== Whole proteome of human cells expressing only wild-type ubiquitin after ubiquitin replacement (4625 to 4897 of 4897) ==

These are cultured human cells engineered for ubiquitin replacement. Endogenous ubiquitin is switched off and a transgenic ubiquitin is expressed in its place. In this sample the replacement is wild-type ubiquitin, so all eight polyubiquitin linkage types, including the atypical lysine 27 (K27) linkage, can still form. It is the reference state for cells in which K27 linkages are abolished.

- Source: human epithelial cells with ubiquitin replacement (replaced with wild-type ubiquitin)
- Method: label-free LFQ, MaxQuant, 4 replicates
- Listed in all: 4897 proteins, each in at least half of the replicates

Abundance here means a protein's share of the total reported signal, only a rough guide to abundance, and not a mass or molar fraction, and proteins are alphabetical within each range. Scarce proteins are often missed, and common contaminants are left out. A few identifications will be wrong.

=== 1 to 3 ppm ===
- AACS Acetoacetyl-CoA synthetase
- ABRAXAS1 BRCA1-A complex subunit Abraxas 1
- ACAD8 Isobutyryl-CoA dehydrogenase, mitochondrial
- ACTR5 Actin-related protein 5
- ADAM15 Disintegrin and metalloproteinase domain-containing protein 15
- AGA N(4)-(beta-N-acetylglucosaminyl)-L-asparaginase
- AIF1L Allograft inflammatory factor 1-like
- ALAS1 5-aminolevulinate synthase, non-specific, mitochondrial
- ALPP/ALPG/ALPI Alkaline phosphatase, placental type
- ANTXR2 Anthrax toxin receptor 2
- AP1AR AP-1 complex-associated regulatory protein
- APC Adenomatous polyposis coli protein
- ARHGEF40 Rho guanine nucleotide exchange factor 40
- ARSA Arylsulfatase A
- ASB6 Ankyrin repeat and SOCS box protein 6
- ASMTL Probable bifunctional dTTP/UTP pyrophosphatase/methyltransferase protein
- ATP2B4 Plasma membrane calcium-transporting ATPase 4
- ATP6AP2 Renin receptor
- ATR Serine/threonine-protein kinase ATR
- AUH Methylglutaconyl-CoA hydratase, mitochondrial
- BCL10 B-cell lymphoma/leukemia 10
- BCL2L12 Bcl-2-like protein 12
- BOLA1 BolA-like protein 1
- BRD3 Bromodomain-containing protein 3
- C14orf119 Uncharacterized protein C14orf119
- C1orf52 UPF0690 protein C1orf52
- C2orf69 Mitochondrial protein C2orf69
- CAAP1 Caspase activity and apoptosis inhibitor 1
- CACUL1 CDK2-associated and cullin domain-containing protein 1
- CAMK4 Calcium/calmodulin-dependent protein kinase type IV
- CARD19 Caspase recruitment domain-containing protein 19
- CASP4 Caspase-4
- CCDC43 Coiled-coil domain-containing protein 43
- CCDC85C Coiled-coil domain-containing protein 85C
- CCNB2 G2/mitotic-specific cyclin-B2
- CCS Copper chaperone for superoxide dismutase
- CDK16/CDK18 Cyclin-dependent kinase 16
- CENPS Centromere protein S
- CEP41 Centrosomal protein of 41 kDa
- CFAP298 Cilia- and flagella-associated protein 298
- CLTCL1 Clathrin heavy chain 2
- CMTR2 Cap-specific mRNA (nucleoside-2'-O-)-methyltransferase 2
- CNOT7 CCR4-NOT transcription complex subunit 7
- CRAT Carnitine O-acetyltransferase
- CRLF3 Cytokine receptor-like factor 3
- CSNK1G3/CSNK1G2 Casein kinase I isoform gamma-3
- CTU1 Cytoplasmic tRNA 2-thiolation protein 1
- DEF6 Differentially expressed in FDCP 6 homolog
- DENND10/DENND10P1 DENN domain-containing protein 10
- DGCR8 Microprocessor complex subunit DGCR8
- DGLUCY D-glutamate cyclase, mitochondrial
- DHX8 ATP-dependent RNA helicase DHX8
- DICER1 Endoribonuclease Dicer
- DLG5 Disks large homolog 5
- DNAAF10 Dynein axonemal assembly factor 10
- DNMT3A/DNMT3B DNA (cytosine-5)-methyltransferase 3A
- DOCK10 Dedicator of cytokinesis protein 10
- DOHH Deoxyhypusine hydroxylase
- DTL Denticleless protein homolog
- EEFSEC Selenocysteine-specific elongation factor
- EIF4EBP1 Eukaryotic translation initiation factor 4E-binding protein 1
- ELFN1 Protein ELFN1
- ELMO2 Engulfment and cell motility protein 2
- EMB Embigin
- EMP3 Epithelial membrane protein 3
- ENDOD1 Endonuclease domain-containing 1 protein
- EP300 Histone acetyltransferase p300
- EPCAM Epithelial cell adhesion molecule
- ESPL1 Separin
- EXD2 Exonuclease 3'-5' domain-containing protein 2
- FADD FAS-associated death domain protein
- FAM120B Constitutive coactivator of peroxisome proliferator-activated receptor gamma
- FAM169A Soluble lamin-associated protein of 75 kDa
- FAM177A1 Protein FAM177A1
- FAM234A Protein FAM234A
- FBXO28 F-box only protein 28
- FHIP2B/FHIP2A FHF complex subunit HOOK-interacting protein 2B
- FKBP5 Peptidyl-prolyl cis-trans isomerase FKBP5
- FLYWCH2 FLYWCH family member 2
- FNDC3B Fibronectin type III domain-containing protein 3B
- FTSJ1 tRNA (cytidine(32)/guanosine(34)-2'-O)-methyltransferase
- GATD1 Glutamine amidotransferase-like class 1 domain-containing protein 1
- GCA Grancalcin
- GGA2 ADP-ribosylation factor-binding protein GGA2
- GJA1 Gap junction alpha-1 protein
- GMEB1 Glucocorticoid modulatory element-binding protein 1
- GMNN Geminin
- GNPDA2 Glucosamine-6-phosphate deaminase 2
- GOLGA5 Golgin subfamily A member 5
- GOLIM4 Golgi integral membrane protein 4
- GPRIN1 G protein-regulated inducer of neurite outgrowth 1
- GRK2 Beta-adrenergic receptor kinase 1
- GSDME Gasdermin-E
- GTPBP3 5-taurinomethyluridine-[tRNA] synthase subunit GTPB3, mitochondrial
- HAUS6 HAUS augmin-like complex subunit 6
- HDAC6 Protein deacetylase HDAC6
- HSF2 Heat shock factor protein 2
- ICE1 Little elongation complex subunit 1
- IFIT3 Interferon-induced protein with tetratricopeptide repeats 3
- IFT74 Intraflagellar transport protein 74 homolog
- IGSF3 Immunoglobulin superfamily member 3
- IKBKB Inhibitor of nuclear factor kappa-B kinase subunit beta
- IL17RA Interleukin-17 receptor A
- IL6ST Interleukin-6 receptor subunit beta
- IRF2BP1 Interferon regulatory factor 2-binding protein 1
- JRK Jerky protein homolog
- KANK2 KN motif and ankyrin repeat domain-containing protein 2
- KANSL3 KAT8 regulatory NSL complex subunit 3
- KAT2A Histone acetyltransferase KAT2A
- KCTD14 BTB/POZ domain-containing protein KCTD14
- KEAP1 Kelch-like ECH-associated protein 1
- KIF18A Kinesin-like protein KIF18A
- KISS1 Metastasis-suppressor KiSS-1
- L3MBTL2 Lethal(3)malignant brain tumor-like protein 2
- LIG4 DNA ligase 4
- LRBA Lipopolysaccharide-responsive and beige-like anchor protein
- LRCH1 Leucine-rich repeat and calponin homology domain-containing protein 1
- LRP1 Prolow-density lipoprotein receptor-related protein 1
- LRR1 Leucine-rich repeat protein 1
- LRRC41 Leucine-rich repeat-containing protein 41
- LRRC4B Leucine-rich repeat-containing protein 4B
- LRRC57 Leucine-rich repeat-containing protein 57
- LYRM2 LYR motif-containing protein 2
- MAGED4 Melanoma-associated antigen D4
- MAGI1 Membrane-associated guanylate kinase, WW and PDZ domain-containing protein 1
- MAOB Amine oxidase [flavin-containing] B
- MAPK9/MAPK8/MAPK10 Mitogen-activated protein kinase 9
- MBLAC2 Acyl-coenzyme A thioesterase MBLAC2
- MCEE Methylmalonyl-CoA epimerase, mitochondrial
- MGRN1 E3 ubiquitin-protein ligase MGRN1
- MIB1 E3 ubiquitin-protein ligase MIB1
- MPP7 MAGUK p55 subfamily member 7
- MRPL35 Large ribosomal subunit protein bL35m
- MTRF1L Peptide chain release factor 1-like, mitochondrial
- MZT2B/MZT2A Mitotic-spindle organizing protein 2B
- N4BP1 NEDD4-binding protein 1
- NAT14 Probable N-acetyltransferase 14
- NDRG2 Protein NDRG2
- NECTIN1 Nectin-1
- NEDD1 Protein NEDD1
- NEIL2 Endonuclease 8-like 2
- NOTCH1 Neurogenic locus notch homolog protein 1
- NR2C2 Nuclear receptor subfamily 2 group C member 2
- NR2F1/NR2F2/NR2F6 COUP transcription factor 1
- NUDT4 Diphosphoinositol polyphosphate phosphohydrolase 2
- OCRL Inositol polyphosphate 5-phosphatase OCRL
- ORMDL3 ORM1-like protein 3
- OSBPL11 Oxysterol-binding protein-related protein 11
- OSBPL3 Oxysterol-binding protein-related protein 3
- OSBPL5 Oxysterol-binding protein-related protein 5
- PAFAH2 Platelet-activating factor acetylhydrolase 2, cytoplasmic
- PALM Paralemmin-1
- PBXIP1 Pre-B-cell leukemia transcription factor-interacting protein 1
- PCBP4 Poly(rC)-binding protein 4
- PCF11 Pre-mRNA cleavage complex 2 protein Pcf11
- PHF10 PHD finger protein 10
- PHF20L1 PHD finger protein 20-like protein 1
- PHLDA3 Pleckstrin homology-like domain family A member 3
- PI4KA Phosphatidylinositol 4-kinase alpha
- PI4KB Phosphatidylinositol 4-kinase beta
- PLAU Urokinase-type plasminogen activator
- PLEKHM1 Pleckstrin homology domain-containing family M member 1
- PLPP3 Phospholipid phosphatase 3
- POLR3H DNA-directed RNA polymerase III subunit RPC8
- PPP6R1 Serine/threonine-protein phosphatase 6 regulatory subunit 1
- PRKAR2B cAMP-dependent protein kinase type II-beta regulatory subunit
- PRKCI/PRKCZ Protein kinase C iota type
- PRKD2 Serine/threonine-protein kinase D2
- PRPF40B Pre-mRNA-processing factor 40 homolog B
- PTAR1 Protein prenyltransferase alpha subunit repeat-containing protein 1
- Q6ZSR9 Uncharacterized protein FLJ45252
- RAB43 Ras-related protein Rab-43
- RAD1 Cell cycle checkpoint protein RAD1
- RAD51D DNA repair protein RAD51 homolog 4
- RARS2 Probable arginine--tRNA ligase, mitochondrial
- RASA4/RASA4B Ras GTPase-activating protein 4
- RB1CC1 RB1-inducible coiled-coil protein 1
- RECQL4 ATP-dependent DNA helicase Q4
- RECQL5 ATP-dependent DNA helicase Q5
- RELCH RAB11-binding protein RELCH
- RELL1 RELT-like protein 1
- RIN1 Ras and Rab interactor 1
- RNASEH2A/THSD8 Ribonuclease H2 subunit A
- RNF181 E3 ubiquitin-protein ligase RNF181
- RNPC3 RNA-binding region-containing protein 3
- RTN4RL2 Reticulon-4 receptor-like 2
- RWDD1 RWD domain-containing protein 1
- S100A4 Protein S100-A4
- SACS Sacsin
- SAMD1 Sterile alpha motif domain-containing protein 1
- SAMD4A Protein Smaug homolog 1
- SASS6 Spindle assembly abnormal protein 6 homolog
- SDSL Serine dehydratase-like
- SENP1 Sentrin-specific protease 1
- SEPTIN5 Septin-5
- SH3BP4 SH3 domain-binding protein 4
- SHPK Sedoheptulokinase
- SKIC2 Superkiller complex protein 2
- SLC39A11 Zinc transporter ZIP11
- SLC46A1 Proton-coupled folate transporter
- SMDT1 Essential MCU regulator, mitochondrial
- SMG1 Serine/threonine-protein kinase SMG1
- SMG5 Nonsense-mediated mRNA decay factor SMG5
- SMURF2 E3 ubiquitin-protein ligase SMURF2
- SNAPIN SNARE-associated protein Snapin
- SNX4 Sorting nexin-4
- SPAG1 Sperm-associated antigen 1
- SRPK2 SRSF protein kinase 2
- SSBP4 Single-stranded DNA-binding protein 4
- SSNA1 Microtubule nucleation factor SSNA1
- SUPT7L STAGA complex 65 subunit gamma
- SUV39H1 Histone-lysine N-methyltransferase SUV39H1
- SYNRG Synergin gamma
- SYVN1 E3 ubiquitin-protein ligase synoviolin
- TAB2 TGF-beta-activated kinase 1 and MAP3K7-binding protein 2
- TAF1C TATA box-binding protein-associated factor RNA polymerase I subunit C
- TBC1D23 TBC1 domain family member 23
- TCEAL1 Transcription elongation factor A protein-like 1
- TFAP4 Transcription factor AP-4
- TGFB1 Transforming growth factor beta-1 proprotein
- TGS1 Trimethylguanosine synthase
- TLK1 Serine/threonine-protein kinase tousled-like 1
- TMED3 Transmembrane emp24 domain-containing protein 3
- TMEM177 Transmembrane protein 177
- TMEM179B Transmembrane protein 179B
- TMEM245 Transmembrane protein 245
- TNFAIP1 BTB/POZ domain-containing adapter for CUL3-mediated RhoA degradation protein 2
- TRAFD1 TRAF-type zinc finger domain-containing protein 1
- TRAPPC12 Trafficking protein particle complex subunit 12
- TRIM22 E3 ubiquitin-protein ligase TRIM22
- TSC1 Hamartin
- TSPYL2 Testis-specific Y-encoded-like protein 2
- TTC17 Tetratricopeptide repeat protein 17
- TTF1 Transcription termination factor 1
- UBP1 Upstream-binding protein 1
- UBR7 Putative E3 ubiquitin-protein ligase UBR7
- UEVLD Ubiquitin-conjugating enzyme E2 variant 3
- UQCC4 Ubiquinol-cytochrome c reductase complex assembly factor 4
- USP48 Ubiquitin carboxyl-terminal hydrolase 48
- UXS1 UDP-glucuronic acid decarboxylase 1
- VIPAS39 Spermatogenesis-defective protein 39 homolog
- VMA22 Vacuolar ATPase assembly protein VMA22
- VPS51 Vacuolar protein sorting-associated protein 51 homolog
- WAC WW domain-containing adapter protein with coiled-coil
- WDR44 WD repeat-containing protein 44
- WRAP53 Telomerase Cajal body protein 1
- WRN Bifunctional 3'-5' exonuclease/ATP-dependent helicase WRN
- ZBTB10 Zinc finger and BTB domain-containing protein 10
- ZC3H7B Zinc finger CCCH domain-containing protein 7B
- ZFYVE1 Zinc finger FYVE domain-containing protein 1
- ZMIZ1 Zinc finger MIZ domain-containing protein 1
- ZMYND8 MYND-type zinc finger-containing chromatin reader ZMYND8
- ZNF131 Zinc finger protein 131
- ZNF428 Zinc finger protein 428

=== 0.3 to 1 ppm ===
- ABCB1 ATP-dependent translocase ABCB1
- ATM Serine-protein kinase ATM
- C17orf75 Protein Njmu-R1
- CAMSAP2 Calmodulin-regulated spectrin-associated protein 2
- CHMP7 Charged multivesicular body protein 7
- CPD Carboxypeptidase D
- FEM1B Protein fem-1 homolog B
- KLHL9/KLHL13 Kelch-like protein 9
- MIER3/MIER2 Mesoderm induction early response protein 3
- NME4 Nucleoside diphosphate kinase, mitochondrial
- NXT1/NXT2 NTF2-related export protein 1
- PTK7 Inactive tyrosine-protein kinase 7
- PTPRJ Receptor-type tyrosine-protein phosphatase eta
- RAB12 Ras-related protein Rab-12
- SLCO2A1 Solute carrier organic anion transporter family member 2A1
- TBCC Tubulin-specific chaperone C
- TJAP1 Tight junction-associated protein 1
- ZC2HC1A Zinc finger C2HC domain-containing protein 1A
- ZNF385A Zinc finger protein 385A